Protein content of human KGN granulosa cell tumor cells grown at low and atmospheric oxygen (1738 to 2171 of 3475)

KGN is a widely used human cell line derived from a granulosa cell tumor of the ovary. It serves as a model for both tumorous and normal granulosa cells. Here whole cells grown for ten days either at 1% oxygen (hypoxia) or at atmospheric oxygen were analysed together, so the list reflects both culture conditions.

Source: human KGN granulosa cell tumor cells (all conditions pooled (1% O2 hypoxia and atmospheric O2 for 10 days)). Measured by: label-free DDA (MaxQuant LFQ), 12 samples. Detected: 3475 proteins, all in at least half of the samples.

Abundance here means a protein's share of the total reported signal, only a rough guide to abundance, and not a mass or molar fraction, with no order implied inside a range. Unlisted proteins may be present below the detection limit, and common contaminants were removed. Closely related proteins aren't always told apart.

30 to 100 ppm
symbol	protein
AASDHPPT	L-aminoadipate-semialdehyde dehydrogenase-phosphopantetheinyl transferase
ABCC1	Multidrug resistance-associated protein 1
ABHD10	Palmitoyl-protein thioesterase ABHD10, mitochondrial
ABHD14B	Putative protein-lysine deacylase ABHD14B
ACAA1	3-ketoacyl-CoA thiolase, peroxisomal
ACACA	Acetyl-CoA carboxylase 1
ACAD9	Complex I assembly factor ACAD9, mitochondrial
ACADM	Medium-chain specific acyl-CoA dehydrogenase, mitochondrial
ACIN1	Apoptotic chromatin condensation inducer in the nucleus
ACOT1/ACOT2	Acyl-coenzyme A thioesterase 1
ACOT9	Acyl-coenzyme A thioesterase 9, mitochondrial
ACOX1	Peroxisomal acyl-coenzyme A oxidase 1
ACSF2	Medium-chain acyl-CoA ligase ACSF2, mitochondrial
ACSL3	Fatty acid CoA ligase Acsl3
ADGRE5	Adhesion G protein-coupled receptor E5
ADISSP	Adipose-secreted signaling protein
ADPGK	ADP-dependent glucokinase
ADPRS	ADP-ribosylhydrolase ARH3
ADSL	Adenylosuccinate lyase
AFDN	Afadin
AHCYL1	S-adenosylhomocysteine hydrolase-like protein 1
AKAP12	A-kinase anchor protein 12
ALDH16A1	Aldehyde dehydrogenase family 16 member A1
AMPH	Amphiphysin
ANKRD13A	Ankyrin repeat domain-containing protein 13A
ANLN	Anillin
AP1B1	AP-1 complex subunit beta-1
AP2A2	AP-2 complex subunit alpha-2
APPL2	DCC-interacting protein 13-beta
ARF5	ADP-ribosylation factor 5
ARFGAP1	ADP-ribosylation factor GTPase-activating protein 1
ARFGAP2	ADP-ribosylation factor GTPase-activating protein 2
ARFIP1	Arfaptin-1
ARHGAP18	Rho GTPase-activating protein 18
ARHGAP29	Rho GTPase-activating protein 29
ARHGEF10	Rho guanine nucleotide exchange factor 10
ARPC5L	Actin-related protein 2/3 complex subunit 5-like protein
ATG7	Ubiquitin-like modifier-activating enzyme ATG7
ATP13A1	Endoplasmic reticulum transmembrane helix translocase
ATP1B1	Sodium/potassium-transporting ATPase subunit beta-1
ATP5MJ	ATP synthase F(0) complex subunit j, mitochondrial
ATP6V1C1	V-type proton ATPase subunit C 1
ATXN10	Ataxin-10
B3GLCT	Beta-1,3-glucosyltransferase
BAG6	Large proline-rich protein BAG6
BCKDK	Branched-chain alpha-ketoacid dehydrogenase kinase
BLM	RecQ-like DNA helicase BLM
BOP1	Ribosome biogenesis protein BOP1
BPNT1	3'(2'),5'-bisphosphate nucleotidase 1
BRK1	Protein BRICK1
CASP3	Caspase-3
CBFB	Core-binding factor subunit beta
CCAR1	Cell division cycle and apoptosis regulator protein 1
CCDC50	Coiled-coil domain-containing protein 50
CCDC6	Coiled-coil domain-containing protein 6
CCN2	CCN family member 2
CDC42BPB	Serine/threonine-protein kinase MRCK beta
CDC42EP1	Cdc42 effector protein 1
CDC42EP2	Cdc42 effector protein 2
CDK2	Cyclin-dependent kinase 2
CHERP	Calcium homeostasis endoplasmic reticulum protein
CHP1	Calcineurin B homologous protein 1
CIAO2B	Cytosolic iron-sulfur assembly component 2B
CLNS1A	Methylosome subunit pICln
CLPTM1	Putative lipid scramblase CLPTM1
COASY	Bifunctional coenzyme A synthase
COL3A1	Collagen alpha-1(III) chain
COL6A1	Collagen alpha-1(VI) chain
COMMD3	COMM domain-containing protein 3
COMMD4	COMM domain-containing protein 4
COMMD6	COMM domain-containing protein 6
COMMD8	COMM domain-containing protein 8
COPG2	Coatomer subunit gamma-2
COPS7A	COP9 signalosome complex subunit 7a
COPS8	COP9 signalosome complex subunit 8
CORO7	Coronin-7
CPSF7	Cleavage and polyadenylation specificity factor subunit 7
CRKL	Crk-like protein
CSRP2	Cysteine and glycine-rich protein 2
CTBP2	C-terminal-binding protein 2
CUL2	Cullin-2
CUL3	Cullin-3
CUL5	Cullin-5
DAP	Death-associated protein 1
DBR1	Lariat debranching enzyme
DCPS	m7GpppX diphosphatase
DCUN1D1	DCN1-like protein 1
DDRGK1	DDRGK domain-containing protein 1
DDX23	Probable ATP-dependent RNA helicase DDX23
DDX46	Probable ATP-dependent RNA helicase DDX46
DDX47	Probable ATP-dependent RNA helicase DDX47
DENR	Density-regulated protein
DFFA	DNA fragmentation factor subunit alpha
DHCR24	Delta(24)-sterol reductase
DHCR7	7-dehydrocholesterol reductase
DHFR	Dihydrofolate reductase
DHRS7	Dehydrogenase/reductase SDR family member 7
DLG1	Disks large homolog 1
DNAJB6	DnaJ homolog subfamily B member 6
DNAJC10	DnaJ homolog subfamily C member 10
DNAJC7	DnaJ homolog subfamily C member 7
DNASE2	Deoxyribonuclease-2-alpha
DNMT1	DNA (cytosine-5)-methyltransferase 1
DNPEP	Aspartyl aminopeptidase
DPP4	Dipeptidyl peptidase 4
DRAP1	Dr1-associated corepressor
DRG1	Developmentally-regulated GTP-binding protein 1
DTD1	D-aminoacyl-tRNA deacylase 1
DYSF	Dysferlin
EBNA1BP2	Probable rRNA-processing protein EBP2
ECI1	Enoyl-CoA delta isomerase 1, mitochondrial
EIF2B1	Translation initiation factor eIF2B subunit alpha
EMC1	ER membrane protein complex subunit 1
EMC8	ER membrane protein complex subunit 8
ENDOD1	Endonuclease domain-containing 1 protein
EPHB2	Ephrin type-B receptor 2
EPS15	Epidermal growth factor receptor substrate 15
ERAP1	Endoplasmic reticulum aminopeptidase 1
EXOC3	Exocyst complex component 3
EXOC4	Exocyst complex component 4
EXOC7	Exocyst complex component 7
FAHD1	Oxaloacetate tautomerase FAHD1, mitochondrial
FAHD2A/FAHD2B	Oxaloacetate tautomerase FAHD2A, mitochondrial
FAM3C	Protein FAM3C
FAR1	Fatty acyl-CoA reductase 1
FBN1	Fibrillin-1
FKBP5	Peptidyl-prolyl cis-trans isomerase FKBP5
FKBP7	Peptidyl-prolyl cis-trans isomerase FKBP7
FKBP8	Peptidyl-prolyl cis-trans isomerase FKBP8
FTSJ3	pre-rRNA 2'-O-ribose RNA methyltransferase FTSJ3
FYCO1	FYVE and coiled-coil domain-containing protein 1
GBF1	Golgi-specific brefeldin A-resistance guanine nucleotide exchange factor 1
GFUS	GDP-L-fucose synthase
GID8	Glucose-induced degradation protein 8 homolog
GIGYF2	GRB10-interacting GYF protein 2
GIPC1	PDZ domain-containing protein GIPC1
GLRX5	Glutaredoxin-related protein 5, mitochondrial
GMPPA	Mannose-1-phosphate guanylyltransferase regulatory subunit alpha
GNA13	Guanine nucleotide-binding protein subunit alpha-13
GNAQ	Guanine nucleotide-binding protein G(q) subunit alpha
GNE	Bifunctional UDP-N-acetylglucosamine 2-epimerase/N-acetylmannosamine kinase
GNG5	Guanine nucleotide-binding protein G(I)/G(S)/G(O) subunit gamma-5
GNPDA1	Glucosamine-6-phosphate deaminase 1
GNPNAT1	Glucosamine 6-phosphate N-acetyltransferase
GOLIM4	Golgi integral membrane protein 4
GPRC5A	Retinoic acid-induced protein 3
GSTT2B/GSTT2	Glutathione S-transferase theta-2B
GTF2F2	General transcription factor IIF subunit 2
GTPBP4	GTP-binding protein 4
GYG1	Glycogenin-1
H1-10	Histone H1.10
HBS1L	HBS1-like protein
HCFC1	Host cell factor 1
HEATR1	HEAT repeat-containing protein 1
HEBP2	Heme-binding protein 2
HECTD1	E3 ubiquitin-protein ligase HECTD1
HECTD3	E3 ubiquitin-protein ligase HECTD3
HEG1	Protein HEG homolog 1
HEXA	Beta-hexosaminidase subunit alpha
HGH1	Protein HGH1 homolog
HMGCS1	Hydroxymethylglutaryl-CoA synthase, cytoplasmic
HOOK3	Protein Hook homolog 3
HSF1	Heat shock factor protein 1
HSPA13	Heat shock 70 kDa protein 13
IDH2	Isocitrate dehydrogenase [NADP], mitochondrial
IDI1	Isopentenyl-diphosphate Delta-isomerase 1
IFI35	Interferon-induced 35 kDa protein
IGF2BP3	Insulin-like growth factor 2 mRNA-binding protein 3
IPO11	Importin-11
IPO4	Importin-4
IRGQ	Immunity-related GTPase family Q protein
ISG15	Ubiquitin-like protein ISG15
ISOC1	Isochorismatase domain-containing protein 1
ITGA1	Integrin alpha-1
ITPK1	Inositol-tetrakisphosphate 1-kinase
KDM1A	Lysine-specific histone demethylase 1A
KYAT3	Kynurenine--oxoglutarate transaminase 3
L3HYPDH	Trans-3-hydroxy-L-proline dehydratase
LAMB2	Laminin subunit beta-2
LAMTOR3	Ragulator complex protein LAMTOR3
LIN7C	Protein lin-7 homolog C
LIPA	Lysosomal acid lipase/cholesteryl ester hydrolase
LMF2	Lipase maturation factor 2
LNPEP	Leucyl-cystinyl aminopeptidase
LPCAT2	Lysophosphatidylcholine acyltransferase 2
LRRC40	Leucine-rich repeat-containing protein 40
LRRFIP2	Leucine-rich repeat flightless-interacting protein 2
LSM4	U6 snRNA-associated Sm-like protein LSm4
LSS	Lanosterol synthase
LUZP1	Leucine zipper protein 1
LYAR	Cell growth-regulating nucleolar protein
LZIC	Protein LZIC
M6PR	Cation-dependent mannose-6-phosphate receptor
MAN2B1	Lysosomal alpha-mannosidase
MAP1A	Microtubule-associated protein 1A
MAP2K1	Dual specificity mitogen-activated protein kinase kinase 1
MAPK14	Mitogen-activated protein kinase 14
MAPKAPK2	MAP kinase-activated protein kinase 2
MCM6	DNA replication licensing factor MCM6
MCMBP	Mini-chromosome maintenance complex-binding protein
MCU	Calcium uniporter protein, mitochondrial
ME2	NAD-dependent malic enzyme, mitochondrial
MED23	Mediator of RNA polymerase II transcription subunit 23
MIX23	Protein MIX23
MKI67	Proliferation marker protein Ki-67
MPI	Mannose-6-phosphate isomerase
MPST	3-mercaptopyruvate sulfurtransferase
MRE11	Double-strand break repair protein MRE11
MRPL37	Large ribosomal subunit protein mL37
MRPL46	Large ribosomal subunit protein mL46
MRPL49	Large ribosomal subunit protein mL49
MRPL9	Large ribosomal subunit protein bL9m
MRPS27	Small ribosomal subunit protein mS27
MSH2	DNA mismatch repair protein Msh2
MSH6	DNA mismatch repair protein Msh6
MT2A/MT1X/MT1G	Metallothionein-2
MTA2	Metastasis-associated protein MTA2
MTX1	Metaxin-1
MTX2	Metaxin-2
MYO6	Unconventional myosin-VI
NAA50	N-alpha-acetyltransferase 50
NCAPD2	Condensin complex subunit 1
NCBP1	Nuclear cap-binding protein subunit 1
NDE1	Nuclear distribution protein nudE homolog 1
NDUFA13	NADH dehydrogenase [ubiquinone] 1 alpha subcomplex subunit 13
NDUFAF4	NADH dehydrogenase [ubiquinone] 1 alpha subcomplex assembly factor 4
NDUFB11	NADH dehydrogenase [ubiquinone] 1 beta subcomplex subunit 11, mitochondrial
NDUFB4	NADH dehydrogenase [ubiquinone] 1 beta subcomplex subunit 4
NDUFB9	NADH dehydrogenase [ubiquinone] 1 beta subcomplex subunit 9
NECAP2	Adaptin ear-binding coat-associated protein 2
NECTIN2	Nectin-2
NEK9	Serine/threonine-protein kinase Nek9
NELFB	Negative elongation factor B
NENF	Neudesin
NFKB1	Nuclear factor NF-kappa-B p105 subunit
NIFK	MKI67 FHA domain-interacting nucleolar phosphoprotein
NIP7	60S ribosome subunit biogenesis protein NIP7 homolog
NMT2	Glycylpeptide N-tetradecanoyltransferase 2
NNT	NAD(P) transhydrogenase, mitochondrial
NOL6	Nucleolar protein 6
NOP2	28S rRNA (cytosine(4447)-C(5))-methyltransferase
NOP58	Nucleolar protein 58
NQO1	NAD(P)H dehydrogenase [quinone] 1
NRDC	Nardilysin
NTMT1	N-terminal Xaa-Pro-Lys N-methyltransferase 1
NUBP2	Cytosolic Fe-S cluster assembly factor NUBP2
NUP107	Nuclear pore complex protein Nup107
NUP160	Nuclear pore complex protein Nup160
NUP54	Nucleoporin p54
NXF1	Nuclear RNA export factor 1
OGFOD1	Prolyl 3-hydroxylase OGFOD1
OGT	UDP-N-acetylglucosamine--peptide N-acetylglucosaminyltransferase 110 kDa subunit
OSBPL3	Oxysterol-binding protein-related protein 3
OSBPL8	Oxysterol-binding protein-related protein 8
OSGEP	tRNA N6-adenosine threonylcarbamoyltransferase
PAFAH1B3	Platelet-activating factor acetylhydrolase IB subunit alpha1
PANX1	Pannexin-1
PARP4	Protein mono-ADP-ribosyltransferase PARP4
PCNP	PEST proteolytic signal-containing nuclear protein
PCYOX1	Prenylcysteine oxidase 1
PDCD10	Programmed cell death protein 10
PDE12	2',5'-phosphodiesterase 12
PDIA5	Protein disulfide-isomerase A5
PDXDC1	Pyridoxal-dependent decarboxylase domain-containing protein 1
PI4K2A	Phosphatidylinositol 4-kinase type 2-alpha
PIGS	GPI-anchor transamidase component PIGS
PIGT	GPI-anchor transamidase component PIGT
PIR	Pirin
PITPNA	Phosphatidylinositol transfer protein alpha isoform
PLOD3	Multifunctional procollagen lysine hydroxylase and glycosyltransferase LH3
PLPBP	Pyridoxal phosphate homeostasis protein
PLXNA2	Plexin-A2
PMM2	Phosphomannomutase 2
PMPCB	Mitochondrial-processing peptidase subunit beta
PNPT1	Polyribonucleotide nucleotidyltransferase 1, mitochondrial
POLR1C	DNA-directed RNA polymerases I and III subunit RPAC1
POLR2B	DNA-directed RNA polymerase II subunit RPB2
POLR2C	DNA-directed RNA polymerase II subunit RPB3
POLR2E	DNA-directed RNA polymerases I, II, and III subunit RPABC1
PPCS	Phosphopantothenate--cysteine ligase
PPIH	Peptidyl-prolyl cis-trans isomerase H
PPP4C	Serine/threonine-protein phosphatase 4 catalytic subunit
PPP4R1	Serine/threonine-protein phosphatase 4 regulatory subunit 1
PPP5C	Serine/threonine-protein phosphatase 5
PPP6R3	Serine/threonine-protein phosphatase 6 regulatory subunit 3
PREP	Prolyl endopeptidase
PRKCI	Protein kinase C iota type
PRKRA	Interferon-inducible double-stranded RNA-dependent protein kinase activator A
PRP4K	Serine/threonine-protein kinase PRP4 homolog
PRPF3	U4/U6 small nuclear ribonucleoprotein Prp3
PRPF4	U4/U6 small nuclear ribonucleoprotein Prp4
PRPSAP1	Phosphoribosyl pyrophosphate synthase-associated protein 1
PRRC2C	Protein PRRC2C
PSD3	PH and SEC7 domain-containing protein 3
PTK2	Focal adhesion kinase 1
PTK7	Inactive tyrosine-protein kinase 7
PTPN1	Tyrosine-protein phosphatase non-receptor type 1
PTPN11	Tyrosine-protein phosphatase non-receptor type 11
PURB	Transcriptional regulator protein Pur-beta
PYCR1	Pyrroline-5-carboxylate reductase 1, mitochondrial
QDPR	Dihydropteridine reductase
QSOX2	Sulfhydryl oxidase 2
RAB11FIP5	Rab11 family-interacting protein 5
RAB23	Ras-related protein Rab-23
RAB31	Ras-related protein Rab-31
RAB34	Ras-related protein Rab-34
RAB3GAP1	Rab3 GTPase-activating protein catalytic subunit
RAB5B	Ras-related protein Rab-5B
RAD23A	UV excision repair protein RAD23 homolog A
RAE1	mRNA export factor RAE1
RANBP6	Ran-binding protein 6
RAP2B	Ras-related protein Rap-2b
RAPH1	Ras-associated and pleckstrin homology domains-containing protein 1
RASA1	Ras GTPase-activating protein 1
RB1	Retinoblastoma-associated protein
RCC1	Regulator of chromosome condensation
RDH11	Retinol dehydrogenase 11
RETSAT	All-trans-retinol 13,14-reductase
RFTN1	Raftlin
RNMT	mRNA cap guanine-N(7) methyltransferase
ROCK1	Rho-associated protein kinase 1
ROCK2	Rho-associated protein kinase 2
RPA1	Replication protein A 70 kDa DNA-binding subunit
RPL37A	Large ribosomal subunit protein eL43
RPL7L1	Ribosomal protein uL30-like
RPRD1A	Regulation of nuclear pre-mRNA domain-containing protein 1A
RRM1	Ribonucleoside-diphosphate reductase large subunit
RRM2	Ribonucleoside-diphosphate reductase subunit M2
RRS1	Ribosome biogenesis regulatory protein homolog
RUFY1	RUN and FYVE domain-containing protein 1
S100A3	Protein S100-A3
S100A4	Protein S100-A4
SAMM50	Sorting and assembly machinery component 50 homolog
SAP18	Histone deacetylase complex subunit SAP18
SAR1B	Small COPII coat GTPase SAR1B
SCAMP1	Secretory carrier-associated membrane protein 1
SCD	Stearoyl-CoA desaturase
SCRN3	Secernin-3
SCYL1	N-terminal kinase-like protein
SDCBP	Syntenin-1
SEC23IP	SEC23-interacting protein
SF3B6	Splicing factor 3B subunit 6
SGSH	N-sulphoglucosamine sulphohydrolase
SH3GLB2	Endophilin-B2
SHC1	SHC-transforming protein 1
SIGMAR1	Sigma non-opioid intracellular receptor 1
SLC1A4	Neutral amino acid transporter A
SLC25A1	Tricarboxylate transport protein, mitochondrial
SLC25A13	Electrogenic aspartate/glutamate antiporter SLC25A13, mitochondrial
SLC39A14	Metal cation symporter ZIP14
SMARCA5	SWI/SNF-related matrix-associated actin-dependent regulator of chromatin subfamily A member 5
SMARCC1	SWI/SNF complex subunit SMARCC1
SMC2	Structural maintenance of chromosomes protein 2
SMC4	Structural maintenance of chromosomes protein 4
SMU1	WD40 repeat-containing protein SMU1
SNCA	Alpha-synuclein
SNRNP40	U5 small nuclear ribonucleoprotein 40 kDa protein
SNRPB2	U2 small nuclear ribonucleoprotein B''
SNX12	Sorting nexin-12
SNX17	Sorting nexin-17
SNX4	Sorting nexin-4
SNX9	Sorting nexin-9
SON	Protein SON
SORD	Sorbitol dehydrogenase
SPECC1	Cytospin-B
SRGAP2/SRGAP2B/SRGAP2C	SLIT-ROBO Rho GTPase-activating protein 2
STAT3	Signal transducer and activator of transcription 3
STK39	STE20/SPS1-related proline-alanine-rich protein kinase
STRN3	Striatin-3
STX4	Syntaxin-4
STX7	Syntaxin-7
SUCLG1	Succinate--CoA ligase [ADP/GDP-forming] subunit alpha, mitochondrial
SYNC	Syncoilin
SYNJ2	Synaptojanin-2
SYNM	Synemin
SYNPO	Synaptopodin
SYNPO2	Synaptopodin 2
TANC1	Protein TANC1
TAP1	Antigen peptide transporter 1
TAPBP	Tapasin
TBC1D5	TBC1 domain family member 5
TBCE	Tubulin-specific chaperone E
TBL1XR1/TBL1X	F-box-like/WD repeat-containing protein TBL1XR1
TCERG1	Transcription elongation regulator 1
TFAM	Transcription factor A, mitochondrial
THUMPD1	THUMP domain-containing protein 1
TIGAR	Fructose-2,6-bisphosphatase TIGAR
TIMM44	Mitochondrial import inner membrane translocase subunit TIM44
TIPRL	TIP41-like protein
TJP2	Tight junction protein 2
TM9SF2	Transmembrane 9 superfamily member 2
TM9SF4	Transmembrane 9 superfamily member 4
TMBIM6	Bax inhibitor 1
TMEM205	Transmembrane protein 205
TMEM33	Transmembrane protein 33
TMEM87A	Transmembrane protein 87A
TOLLIP	Toll-interacting protein
TOMM34	Mitochondrial import receptor subunit TOM34
TOMM40	Mitochondrial import receptor subunit TOM40 homolog
TOR1AIP2	Torsin-1A-interacting protein 2
TP53BP1	TP53-binding protein 1
TP53I11	Tumor protein p53-inducible protein 11
TPD52	Tumor protein D52
TRA2A	Transformer-2 protein homolog alpha
TRAM1	Translocating chain-associated membrane protein 1
TRAM2	Translocating chain-associated membrane protein 2
TRIOBP	TRIO and F-actin-binding protein
TRIP11	Thyroid receptor-interacting protein 11
TRIP12	E3 ubiquitin-protein ligase TRIP12
TRIP6	Thyroid receptor-interacting protein 6
TRPV2	Transient receptor potential cation channel subfamily V member 2
TSNAX	Translin-associated protein X
TSR1	Pre-rRNA-processing protein TSR1 homolog
TTC1	Tetratricopeptide repeat protein 1
TXNDC9	Thioredoxin domain-containing protein 9
UBA3	NEDD8-activating enzyme E1 catalytic subunit
UBA7	Ubiquitin-like modifier-activating enzyme 7
UBE2E2/UBE2E3	Ubiquitin-conjugating enzyme E2 E2
UBQLN2	Ubiquilin-2
UCK2	Uridine-cytidine kinase 2
UFD1	Ubiquitin recognition factor in ER-associated degradation protein 1
UFL1	E3 UFM1-protein ligase 1
UNC45A	Protein unc-45 homolog A
UQCRQ	Cytochrome b-c1 complex subunit 8
USP10	Ubiquitin carboxyl-terminal hydrolase 10
VPS35L	VPS35 endosomal protein-sorting factor-like
VPS4A	Vacuolar protein sorting-associated protein 4A
WBP2	WW domain-binding protein 2
XPO5	Exportin-5
XPOT	Exportin-T
YAP1	Transcriptional coactivator YAP1
YIPF5	Protein YIPF5
YTHDF2	YTH domain-containing family protein 2
ZW10	Centromere/kinetochore protein zw10 homolog